remA Extracellular matrix regulatory protein A, Bacillus subtilis [Q7WY72]

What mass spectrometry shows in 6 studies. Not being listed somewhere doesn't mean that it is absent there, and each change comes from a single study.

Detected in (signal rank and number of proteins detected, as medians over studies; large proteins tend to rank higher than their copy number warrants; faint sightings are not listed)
cultured cells [no. 790 of 1700 (6 studies, 600 to 900)]

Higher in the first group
3% ethanol (60 min) vs untreated [Bacillus subtilis PY79 wild-type cells]: 1.7-fold (n=3)
3% ethanol (60 min) vs untreated, in stressosome deletion strain [Bacillus subtilis PY79 cells with clean deletion of rsbRA-rsbS and all other stressosome components]: 2.6-fold (n=3)
3% ethanol (60 min) vs untreated, in rsbRA/rsbS stop-codon strain [Bacillus subtilis PY79 cells with stop codons in rsbRA and rsbS and deletion of other stressosome components]: 3-fold (n=3)
60 min at 54 °C vs before heat shock, wild type [Bacillus subtilis cultures grown in LB medium at 37 °C]: 1.8-fold (n=3)
60 min at 54 °C vs before heat shock, ymcA deletion [Bacillus subtilis cultures grown in LB medium at 37 °C]: 1.8-fold (n=3)